## Protein abundance in BRAF inhibitor-sensitive human A375 melanoma cells (rows 1–445 of 6237)

A375 is a widely used human metastatic melanoma cell line carrying the activating BRAF V600E mutation, which makes it sensitive to BRAF inhibitors such as vemurafenib. Whole-cell protein extracts from the parental, drug-sensitive cells were digested and fractionated at high pH before label-free measurement. Protein sequences were searched against a database that included the cell line's own coding variants, so some entries are named by a variant rather than a gene.

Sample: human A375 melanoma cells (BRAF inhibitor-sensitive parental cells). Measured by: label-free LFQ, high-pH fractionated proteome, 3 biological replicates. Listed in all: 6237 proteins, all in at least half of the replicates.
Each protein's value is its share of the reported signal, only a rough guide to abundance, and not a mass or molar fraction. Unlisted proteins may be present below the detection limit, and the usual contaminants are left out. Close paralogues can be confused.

GAPDH (Glyceraldehyde-3-phosphate dehydrogenase): 3.4%; ACTB (Actin, cytoplasmic 1): 2.6%; ENO1 (Alpha-enolase): 2.5%; EEF1A1/EEF1A1P5 (Elongation factor 1-alpha 1): 2.1%; PGK1 (Phosphoglycerate kinase 1): 2%; HSPA8 (Heat shock cognate 71 kDa protein): 1.9%; HSP90AB1 (Heat shock protein HSP 90-beta): 1.4%; H2BC14/H2BC15/H2BC4/… (Histone H2B type 1-M): 1.3%; PKM (Pyruvate kinase PKM): 1.3%; TUBB4B (Tubulin beta-4B chain): 1.3%; H2AC7/H2AC12/H2AC14/… (Histone H2A type 1-D): 1.1%; VIM (Vimentin): 1.1%; NPM1 (Nucleophosmin): 1%; TUBA1A/TUBA3D/TUBA3C (Tubulin alpha-1A chain): 0.95%; ALDOA (Fructose-bisphosphate aldolase A): 0.86%; HNRNPU (Heterogeneous nuclear ribonucleoprotein U): 0.81%; HNRNPL (Heterogeneous nuclear ribonucleoprotein L): 0.81%; LDHA (L-lactate dehydrogenase A chain): 0.74%; HSPD1 (60 kDa heat shock protein, mitochondrial): 0.71%; HSP90AA1 (Heat shock protein HSP 90-alpha): 0.7%; PRDX1 (Peroxiredoxin-1): 0.69%; H4C1 (Histone H4): 0.68%; YBX1 (Y-box-binding protein 1): 0.64%; EIF4A1 (Eukaryotic initiation factor 4A-I): 0.61%; PPIA (Peptidyl-prolyl cis-trans isomerase A): 0.59%; EEF2 (Elongation factor 2): 0.57%; CLTC (Clathrin heavy chain 1): 0.53%; TPI1 (Triosephosphate isomerase): 0.5%.
TKT (Transketolase): 0.49%; ACTN4 (Alpha-actinin-4): 0.47%; ANXA2 (Annexin A2): 0.46%; YWHAE (14-3-3 protein epsilon): 0.45%; LMNA (Prelamin-A/C): 0.44%; FLNA (Filamin-A): 0.43%; PTBP1 (Polypyrimidine tract-binding protein 1): 0.38%; LDHB (L-lactate dehydrogenase B chain): 0.38%; PABPC1 (Polyadenylate-binding protein 1): 0.37%; NME2 (Nucleoside diphosphate kinase B): 0.37%; HSP90B1 (Endoplasmin): 0.36%; HNRNPA2B1 (Heterogeneous nuclear ribonucleoproteins A2/B1): 0.36%; RPSA (Small ribosomal subunit protein uS2): 0.36%; PFN1 (Profilin-1): 0.36%; YWHAB (14-3-3 protein beta/alpha): 0.34%; AHNAK (Neuroblast differentiation-associated protein AHNAK): 0.34%; RPL3 (Large ribosomal subunit protein uL3): 0.34%; CFL1 (Cofilin-1): 0.33%; ACTC1/ACTA1/ACTA2/… (Actin, alpha cardiac muscle 1): 0.33%; HNRNPA1/HNRNPA1L2 (Heterogeneous nuclear ribonucleoprotein A1): 0.32%; CSE1L (Exportin-2): 0.31%; PRDX6 (Peroxiredoxin-6): 0.31%; EEF1G (Elongation factor 1-gamma): 0.31%; ATP5F1B (ATP synthase F(1) complex subunit beta, mitochondrial): 0.3%; ANXA1 (Annexin A1): 0.3%; TUBB (Tubulin beta chain): 0.29%; HNRNPK (Heterogeneous nuclear ribonucleoprotein K): 0.28%; HSPA1A/HSPA1B (Heat shock 70 kDa protein 1A): 0.27%.
FASN (Fatty acid synthase): 0.27%; RPS3 (Small ribosomal subunit protein uS3): 0.27%; YWHAZ (14-3-3 protein zeta/delta): 0.26%; NCL (Nucleolin): 0.26%; HSPA5 (Endoplasmic reticulum chaperone BiP): 0.26%; RACK1 (Small ribosomal subunit protein RACK1): 0.26%; GSTP1 (Glutathione S-transferase P): 0.26%; LGALS1 (Galectin-1): 0.25%; GANAB (Neutral alpha-glucosidase AB): 0.25%; CCT4 (T-complex protein 1 subunit delta): 0.25%; RPS27A/UBC (Ubiquitin-ribosomal protein eS31 fusion protein): 0.25%; MYH9 (Myosin-9): 0.25%; PYGB (Glycogen phosphorylase, brain form): 0.24%; FLNB (Filamin-B): 0.24%; TAGLN2 (Transgelin-2): 0.24%; CCT8 (T-complex protein 1 subunit theta): 0.24%; GDI2 (Rab GDP dissociation inhibitor beta): 0.23%; VCP (Transitional endoplasmic reticulum ATPase): 0.23%; CCT3 (T-complex protein 1 subunit gamma): 0.22%; HNRNPM (Heterogeneous nuclear ribonucleoprotein M): 0.22%; CCT2 (T-complex protein 1 subunit beta): 0.22%; PDIA3 (Protein disulfide-isomerase A3): 0.21%; RPL4 (Large ribosomal subunit protein uL4): 0.21%; MDH2 (Malate dehydrogenase, mitochondrial): 0.2%; HNRNPC (Heterogeneous nuclear ribonucleoproteins C1/C2): 0.2%; CCT5 (T-complex protein 1 subunit epsilon): 0.2%; RPLP0 (Large ribosomal subunit protein uL10): 0.2%; RPS4X (Small ribosomal subunit protein eS4, X isoform): 0.2%.
DDX5 (Probable ATP-dependent RNA helicase DDX5): 0.2%; MATR3 (Matrin-3): 0.2%; MAGEA4 (Melanoma-associated antigen 4): 0.19%; TCP1 (T-complex protein 1 subunit alpha): 0.19%; FSCN1 (Fascin): 0.19%; ATP5F1A (ATP synthase F(1) complex subunit alpha, mitochondrial): 0.19%; XRCC5 (X-ray repair cross-complementing protein 5): 0.18%; KPNB1 (Importin subunit beta-1): 0.18%; H3-3A (Histone H3.3): 0.18%; RPL7 (Large ribosomal subunit protein uL30): 0.18%; CLIC1 (Chloride intracellular channel protein 1): 0.18%; UBA1 (Ubiquitin-like modifier-activating enzyme 1): 0.18%; RPS7 (Small ribosomal subunit protein eS7): 0.18%; SLC25A5 (ADP/ATP translocase 2): 0.18%; DHX9 (ATP-dependent RNA helicase A): 0.17%; RAN (GTP-binding nuclear protein Ran): 0.17%; CALR (Calreticulin): 0.17%; RPS9 (Small ribosomal subunit protein uS4): 0.17%; S100A6 (Protein S100-A6): 0.17%; TLN1 (Talin-1): 0.17%; EIF5A (Eukaryotic translation initiation factor 5A-1): 0.17%; HSPH1 (Heat shock protein 105 kDa): 0.16%; ENSP00000332256_p.M386V: 0.16%; CCT7 (T-complex protein 1 subunit eta): 0.16%; RPS3A (Small ribosomal subunit protein eS1): 0.16%; PAICS (Bifunctional phosphoribosylaminoimidazole carboxylase/phosphoribosylaminoimidazole succinocarboxamide synthetase): 0.16%; TXN (Thioredoxin): 0.16%; RPS8 (Small ribosomal subunit protein eS8): 0.16%.
G3BP1 (Ras GTPase-activating protein-binding protein 1): 0.16%; PA2G4 (Proliferation-associated protein 2G4): 0.15%; PPIB (Peptidyl-prolyl cis-trans isomerase B): 0.15%; RPL6 (Large ribosomal subunit protein eL6): 0.15%; PGAM1 (Phosphoglycerate mutase 1): 0.15%; RPS12 (Small ribosomal subunit protein eS12): 0.15%; MIF (Macrophage migration inhibitory factor): 0.15%; ATIC (Bifunctional purine biosynthesis protein ATIC): 0.15%; CAP1 (Adenylyl cyclase-associated protein 1): 0.15%; KHSRP (Far upstream element-binding protein 2): 0.14%; RPS2 (Small ribosomal subunit protein uS5): 0.14%; CCT6A (T-complex protein 1 subunit zeta): 0.14%; RPL15 (Large ribosomal subunit protein eL15): 0.14%; SFPQ (Splicing factor, proline- and glutamine-rich): 0.14%; HSPA9 (Stress-70 protein, mitochondrial): 0.14%; IPO5 (Importin-5): 0.14%; P4HB (Protein disulfide-isomerase): 0.13%; EIF3A (Eukaryotic translation initiation factor 3 subunit A): 0.13%; ILF3 (Interleukin enhancer-binding factor 3): 0.13%; TUBA1B (Tubulin alpha-1B chain): 0.13%; RPL7A (Large ribosomal subunit protein eL8): 0.13%; DDX3X (ATP-dependent RNA helicase DDX3X): 0.13%; STIP1 (Stress-induced-phosphoprotein 1): 0.13%; PRKCSH (Glucosidase 2 subunit beta): 0.13%; IMPDH2 (Inosine-5'-monophosphate dehydrogenase 2): 0.12%; PRPF8 (Pre-mRNA-processing-splicing factor 8): 0.12%; RPS19 (Small ribosomal subunit protein eS19): 0.12%; ENSP00000353224_p.G142S: 0.12%.
HSPA4 (Heat shock 70 kDa protein 4): 0.12%; RPS16 (Small ribosomal subunit protein uS9): 0.12%; SLC3A2 (Amino acid transporter heavy chain SLC3A2): 0.12%; RPLP1 (Large ribosomal subunit protein P1): 0.12%; MSN (Moesin): 0.12%; S100A11 (Protein S100-A11): 0.12%; RPS25 (Small ribosomal subunit protein eS25): 0.12%; ANXA5 (Annexin A5): 0.11%; HNRNPH1 (Heterogeneous nuclear ribonucleoprotein H): 0.11%; CACYBP (Calcyclin-binding protein): 0.11%; CAPNS1 (Calpain small subunit 1): 0.11%; ENSP00000484113_p.R43L: 0.11%; RPS18 (Small ribosomal subunit protein uS13): 0.11%; EPRS1 (Bifunctional glutamate/proline--tRNA ligase): 0.11%; PRKDC (DNA-dependent protein kinase catalytic subunit): 0.11%; TUFM (Elongation factor Tu, mitochondrial): 0.11%; DDX39A (ATP-dependent RNA helicase DDX39A): 0.11%; DYNC1H1 (Cytoplasmic dynein 1 heavy chain 1): 0.11%; RPS15 (Small ribosomal subunit protein uS19): 0.1%; RPL9 (Large ribosomal subunit protein uL6): 0.1%; XRCC6 (X-ray repair cross-complementing protein 6): 0.1%; RPL27 (Large ribosomal subunit protein eL27): 0.1%; PARK7 (Parkinson disease protein 7): 0.099%; RPS13 (Small ribosomal subunit protein uS15): 0.099%; PCBP2 (Poly(rC)-binding protein 2): 0.099%; HNRNPA0 (Heterogeneous nuclear ribonucleoprotein A0): 0.099%; RPS10: 0.099%; NAP1L1 (Nucleosome assembly protein 1-like 1): 0.098%.
RPL5 (Large ribosomal subunit protein uL18): 0.097%; HSPA6 (Heat shock 70 kDa protein 6): 0.096%; ENSP00000349259_p.P896T: 0.095%; BTF3 (Transcription factor BTF3): 0.095%; RPL11 (Large ribosomal subunit protein uL5): 0.094%; CAND1 (Cullin-associated NEDD8-dissociated protein 1): 0.094%; HSPE1-MOB4 (10 kDa heat shock protein, mitochondrial): 0.094%; ACTN1 (Alpha-actinin-1): 0.094%; RPLP2 (Large ribosomal subunit protein P2): 0.093%; RARS1 (Arginine--tRNA ligase, cytoplasmic): 0.093%; TPM3 (Tropomyosin alpha-3 chain): 0.093%; SPTAN1 (Spectrin alpha chain, non-erythrocytic 1): 0.093%; RUVBL1 (RuvB-like 1): 0.092%; SNRNP200 (U5 small nuclear ribonucleoprotein 200 kDa helicase): 0.092%; HNRNPD (Heterogeneous nuclear ribonucleoprotein D0): 0.091%; VDAC1 (Non-selective voltage-gated ion channel VDAC1): 0.091%; ANPEP (Aminopeptidase N): 0.091%; PCNA (Proliferating cell nuclear antigen): 0.09%; EIF6 (Eukaryotic translation initiation factor 6): 0.089%; PHB2 (Prohibitin-2): 0.089%; ARF1/ARF3 (ADP-ribosylation factor 1): 0.089%; PFKP (ATP-dependent 6-phosphofructokinase, platelet type): 0.088%; NONO (Non-POU domain-containing octamer-binding protein): 0.088%; ILF2 (Interleukin enhancer-binding factor 2): 0.088%; DHX15 (ATP-dependent RNA helicase DHX15): 0.088%; NACA (Nascent polypeptide-associated complex subunit alpha, muscle-specific form): 0.086%; H2BC3/H2BC17/H2BC11/… (Histone H2B type 1-B): 0.086%; IQGAP1 (Ras GTPase-activating-like protein IQGAP1): 0.085%.
RPL10A (Large ribosomal subunit protein uL1): 0.085%; EIF2S3/EIF2S3B (Eukaryotic translation initiation factor 2 subunit 3): 0.085%; RPL23 (Large ribosomal subunit protein uL14): 0.085%; HMGB1/HMGB1P1 (High mobility group protein B1): 0.085%; TRIM28 (Transcription intermediary factor 1-beta): 0.084%; RPS14 (Small ribosomal subunit protein uS11): 0.082%; PCBP1 (Poly(rC)-binding protein 1): 0.081%; RPL8 (Large ribosomal subunit protein uL2): 0.081%; RPL27A (Large ribosomal subunit protein uL15): 0.081%; XPO1 (Exportin-1): 0.081%; SND1 (Staphylococcal nuclease domain-containing protein 1): 0.081%; PHGDH (D-3-phosphoglycerate dehydrogenase): 0.081%; SRPK1 (SRSF protein kinase 1): 0.08%; PDIA4 (Protein disulfide-isomerase A4): 0.08%; PPP2R1A (Serine/threonine-protein phosphatase 2A 65 kDa regulatory subunit A alpha isoform): 0.08%; PDIA6 (Protein disulfide-isomerase A6): 0.08%; RPL13 (Large ribosomal subunit protein eL13): 0.079%; SF3B3 (Splicing factor 3B subunit 3): 0.079%; MYL6 (Myosin light polypeptide 6): 0.079%; UBE2N/UBE2NL (Ubiquitin-conjugating enzyme E2 N): 0.078%; RPL12 (Large ribosomal subunit protein uL11): 0.078%; CAD (Multifunctional protein CAD): 0.078%; RPL22 (Large ribosomal subunit protein eL22): 0.077%; HINT1 (Adenosine 5'-monophosphoramidase HINT1): 0.077%; EEF1D (Elongation factor 1-delta): 0.077%; RPS15A (Small ribosomal subunit protein uS8): 0.077%; RPL26 (Large ribosomal subunit protein uL24): 0.076%; RPS11 (Small ribosomal subunit protein uS17): 0.075%.
RPL18A (Large ribosomal subunit protein eL20): 0.075%; ACLY (ATP-citrate synthase): 0.075%; PTGES3 (Prostaglandin E synthase 3): 0.074%; MARS1 (Methionine--tRNA ligase, cytoplasmic): 0.073%; SRSF3 (Serine/arginine-rich splicing factor 3): 0.073%; HYOU1 (Hypoxia up-regulated protein 1): 0.073%; RPS24 (Small ribosomal subunit protein eS24): 0.073%; GART (Trifunctional purine biosynthetic protein adenosine-3): 0.073%; MTAP (S-methyl-5'-thioadenosine phosphorylase): 0.072%; KARS1 (Lysine--tRNA ligase): 0.072%; SF3A1 (Splicing factor 3A subunit 1): 0.071%; KPNA2 (Importin subunit alpha-1): 0.071%; HNRNPR (Heterogeneous nuclear ribonucleoprotein R): 0.071%; COPB1 (Coatomer subunit beta): 0.07%; COPB2 (Coatomer subunit beta'): 0.07%; PSMD11 (26S proteasome non-ATPase regulatory subunit 11): 0.07%; AHCY (Adenosylhomocysteinase): 0.07%; PRDX2 (Peroxiredoxin-2): 0.068%; GMPS (GMP synthase [glutamine-hydrolyzing]): 0.068%; ATP1A1 (Sodium/potassium-transporting ATPase subunit alpha-1): 0.068%; LRPPRC (Leucine-rich PPR motif-containing protein, mitochondrial): 0.068%; RUVBL2 (RuvB-like 2): 0.068%; IPO7 (Importin-7): 0.068%; AKR1B1 (Aldo-keto reductase family 1 member B1): 0.067%; TPT1 (Translationally-controlled tumor protein): 0.067%; PSMA7 (Proteasome subunit alpha type-7): 0.066%; DDB1 (DNA damage-binding protein 1): 0.066%; VCL (Vinculin): 0.066%.
PSMD2 (26S proteasome non-ATPase regulatory subunit 2): 0.066%; RPS5 (Small ribosomal subunit protein uS7): 0.065%; NASP (Nuclear autoantigenic sperm protein): 0.065%; NUDC (Nuclear migration protein nudC): 0.065%; RPL10 (Large ribosomal subunit protein uL16): 0.065%; HSPE1 (10 kDa heat shock protein, mitochondrial): 0.065%; WDR1 (WD repeat-containing protein 1): 0.065%; RPL23A (Large ribosomal subunit protein uL23): 0.065%; U2AF2 (Splicing factor U2AF 65 kDa subunit): 0.065%; SET (Protein SET): 0.064%; TARS1 (Threonine--tRNA ligase 1, cytoplasmic): 0.064%; EFTUD2 (116 kDa U5 small nuclear ribonucleoprotein component): 0.064%; FKBP4 (Peptidyl-prolyl cis-trans isomerase FKBP4): 0.064%; MTHFD1 (C-1-tetrahydrofolate synthase, cytoplasmic): 0.064%; RPS20 (Small ribosomal subunit protein uS10): 0.063%; DNAJA1 (DnaJ homolog subfamily A member 1): 0.063%; FH (Fumarate hydratase, mitochondrial): 0.062%; PRMT1 (Protein arginine N-methyltransferase 1): 0.062%; EIF3B (Eukaryotic translation initiation factor 3 subunit B): 0.062%; SHMT2 (Serine hydroxymethyltransferase, mitochondrial): 0.062%; COPA (Coatomer subunit alpha): 0.062%; FUS (RNA-binding protein FUS): 0.062%; S100A10 (Protein S100-A10): 0.062%; TUBB3 (Tubulin beta-3 chain): 0.061%; RBMX (RNA-binding motif protein, X chromosome): 0.061%; SNRPD3 (Small nuclear ribonucleoprotein Sm D3): 0.061%; EEF1B2 (Elongation factor 1-beta): 0.06%; HSP90AB2P (Putative heat shock protein HSP 90-beta 2): 0.06%.
CYCS (Cytochrome c): 0.06%; RBBP7 (Histone-binding protein RBBP7): 0.059%; SERPINH1 (Serpin H1): 0.059%; PRPF19 (Pre-mRNA-processing factor 19): 0.059%; GCN1 (Stalled ribosome sensor GCN1): 0.059%; TXNRD1 (Thioredoxin reductase 1, cytoplasmic): 0.058%; AHSA1 (Activator of 90 kDa heat shock protein ATPase homolog 1): 0.058%; GOT2 (Aspartate aminotransferase, mitochondrial): 0.058%; STRAP (Serine-threonine kinase receptor-associated protein): 0.058%; PSMA6 (Proteasome subunit alpha type-6): 0.058%; SRM (Spermidine synthase): 0.057%; EIF3C/EIF3CL (Eukaryotic translation initiation factor 3 subunit C): 0.057%; FKBP1A (Peptidyl-prolyl cis-trans isomerase FKBP1A): 0.057%; EIF3I (Eukaryotic translation initiation factor 3 subunit I): 0.056%; PSMD1 (26S proteasome non-ATPase regulatory subunit 1): 0.056%; LMNB1 (Lamin-B1): 0.056%; SRP14 (Signal recognition particle 14 kDa protein): 0.055%; GSPT1 (Eukaryotic peptide chain release factor GTP-binding subunit ERF3A): 0.055%; G6PD (Glucose-6-phosphate 1-dehydrogenase): 0.055%; PSMD13 (26S proteasome non-ATPase regulatory subunit 13): 0.054%; CTPS1 (CTP synthase 1): 0.054%; RPL17 (Large ribosomal subunit protein uL22): 0.054%; CALM2/CALM3/CALM1 (Calmodulin-2): 0.054%; PSME1 (Proteasome activator complex subunit 1): 0.054%; GARS1 (Glycine--tRNA ligase): 0.054%; EIF3M (Eukaryotic translation initiation factor 3 subunit M): 0.053%; GSN (Gelsolin): 0.053%; MAT2A (S-adenosylmethionine synthase isoform type-2): 0.053%.
PSMC3 (26S proteasome regulatory subunit 6A): 0.053%; ACOT7 (Cytosolic acyl coenzyme A thioester hydrolase): 0.053%; EIF4A3 (Eukaryotic initiation factor 4A-III): 0.052%; EIF2A (Eukaryotic translation initiation factor 2A): 0.052%; AARS1 (Alanine--tRNA ligase, cytoplasmic): 0.052%; PDCD6IP (Programmed cell death 6-interacting protein): 0.052%; UBAP2L (Ubiquitin-associated protein 2-like): 0.051%; RPL19 (Large ribosomal subunit protein eL19): 0.051%; GTF2I (General transcription factor II-I): 0.051%; DDX6 (Probable ATP-dependent RNA helicase DDX6): 0.051%; SF3B1 (Splicing factor 3B subunit 1): 0.05%; YWHAQ (14-3-3 protein theta): 0.05%; PSMA5 (Proteasome subunit alpha type-5): 0.05%; HSD17B10 (3-hydroxyacyl-CoA dehydrogenase type-2): 0.05%; SUPT16H (FACT complex subunit SPT16): 0.05%; RPL13A (Large ribosomal subunit protein uL13): 0.05%; DDX17 (Probable ATP-dependent RNA helicase DDX17): 0.05%; NES (Nestin): 0.049%; RBM3 (RNA-binding protein 3): 0.049%; PSMD3 (26S proteasome non-ATPase regulatory subunit 3): 0.049%; PNP (Purine nucleoside phosphorylase): 0.049%; PSMA1 (Proteasome subunit alpha type-1): 0.049%; PSAT1 (Phosphoserine aminotransferase): 0.049%; RCC2 (Protein RCC2): 0.049%; PSME2 (Proteasome activator complex subunit 2): 0.049%; H2AX/H2AC1 (Histone H2AX): 0.049%; CD44 (CD44 antigen): 0.048%; EIF3L (Eukaryotic translation initiation factor 3 subunit L): 0.048%.
UAP1 (UDP-N-acetylhexosamine pyrophosphorylase): 0.048%; SERBP1 (SERPINE1 mRNA-binding protein 1): 0.048%; IARS1 (Isoleucine--tRNA ligase, cytoplasmic): 0.047%; THBS1 (Thrombospondin-1): 0.047%; NIBAN2 (Protein Niban 2): 0.047%; PPP1CB (Serine/threonine-protein phosphatase PP1-beta catalytic subunit): 0.047%; AK2 (Adenylate kinase 2, mitochondrial): 0.047%; SF3B2 (Splicing factor 3B subunit 2): 0.047%; SYNCRIP (Heterogeneous nuclear ribonucleoprotein Q): 0.046%; NARS1 (Asparagine--tRNA ligase, cytoplasmic): 0.046%; EIF3E (Eukaryotic translation initiation factor 3 subunit E): 0.046%; HNRNPAB (Heterogeneous nuclear ribonucleoprotein A/B): 0.046%; PABPC4 (Polyadenylate-binding protein 4): 0.046%; PRDX3 (Thioredoxin-dependent peroxide reductase, mitochondrial): 0.046%; RPS6 (Small ribosomal subunit protein eS6): 0.046%; DPYSL2 (Dihydropyrimidinase-related protein 2): 0.046%; IGF2BP1 (Insulin-like growth factor 2 mRNA-binding protein 1): 0.046%; TUBB6 (Tubulin beta-6 chain): 0.045%; EIF3F (Eukaryotic translation initiation factor 3 subunit F): 0.045%; HSPB1 (Heat shock protein beta-1): 0.045%; UBE2V1 (Ubiquitin-conjugating enzyme E2 variant 1): 0.045%; PSMD6 (26S proteasome non-ATPase regulatory subunit 6): 0.045%; EIF2S1 (Eukaryotic translation initiation factor 2 subunit 1): 0.045%; CTNNA1 (Catenin alpha-1): 0.045%; ETFA (Electron transfer flavoprotein subunit alpha, mitochondrial): 0.045%; QARS1 (Glutamine--tRNA ligase): 0.045%; YWHAG (14-3-3 protein gamma): 0.044%; TGM2 (Protein-glutamine gamma-glutamyltransferase 2): 0.044%.
PSMB1 (Proteasome subunit beta type-1): 0.044%; RPS17 (Small ribosomal subunit protein eS17): 0.044%; ALDOC (Fructose-bisphosphate aldolase C): 0.044%; WARS1 (Tryptophan--tRNA ligase, cytoplasmic): 0.044%; ENSP00000395974_p.A678P: 0.044%; PFAS (Phosphoribosylformylglycinamidine synthase): 0.043%; LARS1 (Leucine--tRNA ligase, cytoplasmic): 0.043%; CAPRIN1 (Caprin-1): 0.043%; HARS1 (Histidine--tRNA ligase, cytoplasmic): 0.043%; RAB7A (Ras-related protein Rab-7a): 0.043%; DDX21 (Nucleolar RNA helicase 2): 0.043%; BANF1 (Barrier-to-autointegration factor): 0.043%; COPG1 (Coatomer subunit gamma-1): 0.043%; MCM7 (DNA replication licensing factor MCM7): 0.042%; PSMD14 (26S proteasome non-ATPase regulatory subunit 14): 0.042%; CSNK2A1 (Casein kinase II subunit alpha): 0.042%; ACTBL2 (Beta-actin-like protein 2): 0.042%; RPL30 (Large ribosomal subunit protein eL30): 0.042%; RPL18 (Large ribosomal subunit protein eL18): 0.042%; FUBP1 (Far upstream element-binding protein 1): 0.042%; RPL31 (Large ribosomal subunit protein eL31): 0.042%; RPN1 (Dolichyl-diphosphooligosaccharide--protein glycosyltransferase subunit 1): 0.042%; CANX (Calnexin): 0.041%; ACADVL (Very long-chain specific acyl-CoA dehydrogenase, mitochondrial): 0.041%; ETF1 (Eukaryotic peptide chain release factor subunit 1): 0.041%; RPL35 (Large ribosomal subunit protein uL29): 0.041%; PARP1 (Poly [ADP-ribose] polymerase 1): 0.041%; NOLC1 (Nucleolar and coiled-body phosphoprotein 1): 0.041%.
EIF3H (Eukaryotic translation initiation factor 3 subunit H): 0.041%; HSP90AB4P (Putative heat shock protein HSP 90-beta 4): 0.041%; RPL24 (Large ribosomal subunit protein eL24): 0.04%; RBM8A (RNA-binding protein 8A): 0.04%; CTSC (Dipeptidyl peptidase 1): 0.04%; ENSP00000379506_p.(150_159)insA_A: 0.04%; ENSP00000443120_p.P201L: 0.04%; RAB1A (Ras-related protein Rab-1A): 0.04%; RPL38 (Large ribosomal subunit protein eL38): 0.04%; HADHA (Trifunctional enzyme subunit alpha, mitochondrial): 0.04%; KHDRBS1 (KH domain-containing, RNA-binding, signal transduction-associated protein 1): 0.04%; YARS1 (Tyrosine--tRNA ligase, cytoplasmic): 0.039%; AP2B1 (AP-2 complex subunit beta): 0.039%; EIF4H (Eukaryotic translation initiation factor 4H): 0.039%; TNC (Tenascin): 0.039%; PSMC5 (26S proteasome regulatory subunit 8): 0.039%; CAPZA1 (F-actin-capping protein subunit alpha-1): 0.039%; SNRPD1 (Small nuclear ribonucleoprotein Sm D1): 0.039%; PRDX5 (Peroxiredoxin-5, mitochondrial): 0.039%; TNPO1 (Transportin-1): 0.039%; USO1 (General vesicular transport factor p115): 0.039%; PSMA2 (Proteasome subunit alpha type-2): 0.039%; HUWE1 (E3 ubiquitin-protein ligase HUWE1): 0.038%; RALY (RNA-binding protein Raly): 0.038%; PSMB2 (Proteasome subunit beta type-2): 0.038%; IMMT (MICOS complex subunit MIC60): 0.038%; PSMA4 (Proteasome subunit alpha type-4): 0.038%; FBL (rRNA 2'-O-methyltransferase fibrillarin): 0.038%.
ANP32A (Acidic leucine-rich nuclear phosphoprotein 32 family member A): 0.038%; UPF1 (Regulator of nonsense transcripts 1): 0.038%; CSDE1 (Cold shock domain-containing protein E1): 0.038%; PSME3 (Proteasome activator complex subunit 3): 0.038%; SSRP1 (FACT complex subunit SSRP1): 0.038%; DNM2 (Dynamin-2): 0.038%; DARS1 (Aspartate--tRNA ligase, cytoplasmic): 0.038%; RPL21 (Large ribosomal subunit protein eL21): 0.038%; MDH1 (Malate dehydrogenase, cytoplasmic): 0.038%; RPL32 (Large ribosomal subunit protein eL32): 0.038%; SRSF1 (Serine/arginine-rich splicing factor 1): 0.038%; CS (Citrate synthase, mitochondrial): 0.038%; GLRX3 (Glutaredoxin-3): 0.038%; NCKAP1 (Nck-associated protein 1): 0.038%; GSTO1 (Glutathione S-transferase omega-1): 0.038%; ATXN2 (Ataxin-2): 0.037%; ELAVL1 (ELAV-like protein 1): 0.037%; TRAP1 (Heat shock protein 75 kDa, mitochondrial): 0.037%; PSIP1 (PC4 and SFRS1-interacting protein): 0.037%; ARHGDIA (Rho GDP-dissociation inhibitor 1): 0.037%; PEBP1 (Phosphatidylethanolamine-binding protein 1): 0.037%; ENSP00000410219_p.A235T: 0.037%; CMPK1 (UMP-CMP kinase): 0.037%; STOML2 (Stomatin-like protein 2, mitochondrial): 0.036%; RTTN (Rotatin): 0.036%.

The most abundant proteins are the usual mainstays of a proliferating cultured cell: glycolytic enzymes (GAPDH, ENO1, PGK1, PKM, ALDOA, LDHA), cytoplasmic actin and tubulins, chaperones of the HSP70 and HSP90 families, and histones. Vimentin ranks high, consistent with the mesenchymal-like character of melanoma cells. Values are each protein's share of the total protein signal, not absolute amounts.